# PI 17:0_18:2

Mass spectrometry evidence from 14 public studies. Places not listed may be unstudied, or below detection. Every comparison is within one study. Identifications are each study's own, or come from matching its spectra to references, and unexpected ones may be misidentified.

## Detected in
left ventricle (Homo sapiens): 2 studies
heart (Mus musculus): 2 studies
blood plasma (Mus musculus): 2 studies
bulb (Allium sativum): 1 study
skeletal muscle (Danio rerio): 1 study
fruit (Fragaria x ananassa): 1 study
dried blood spots (Homo sapiens): 1 study
blood serum (Homo sapiens): 1 study
tongue (Homo sapiens): 1 study
blood plasma (Homo sapiens): 1 study
aortic valve (Homo sapiens): 1 study
leaf (Lactuca sativa): 1 study
fruit (Malus domestica): 1 study
ear skin (Mus musculus): 1 study
liver (Mus musculus): 1 study
heart ventricle (Mus musculus): 1 study
leaf (Ocimum basilicum): 1 study

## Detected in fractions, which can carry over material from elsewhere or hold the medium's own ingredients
kidney cortex, mitochondria (Rattus norvegicus): 1 study

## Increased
fibrotic vs mildly diseased section [tricuspid aortic valve tissue from female patients with fibro-calcific aortic valve disease]: 2.2x (n=6)
calcific vs mildly diseased section [tricuspid aortic valve tissue from female patients with fibro-calcific aortic valve disease]: 2.3x (n=6)
fibrotic vs mildly diseased section [bicuspid aortic valve tissue from female patients with fibro-calcific aortic valve disease]: 1.8x (n=4)

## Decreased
alkylglycerol diet vs standard chow, in dilated cardiomyopathy [blood plasma of 26-week-old female mice]: 2.5x (n=7)
alkylglycerol diet vs standard chow, in non-transgenic mice [blood plasma of 26-week-old female mice]: 2x (n=11)
alkylglycerol diet vs standard chow, in dilated cardiomyopathy [blood plasma of 26-week-old male mice]: 2.3x (n=8)
Spade vs wild type at 10 weeks [ear skin of mice at 10 weeks of age]: 1.8x (n=3)
dilated cardiomyopathy vs non-transgenic, both on standard chow [ventricles of 26-week-old female mice]: 2x (n=8)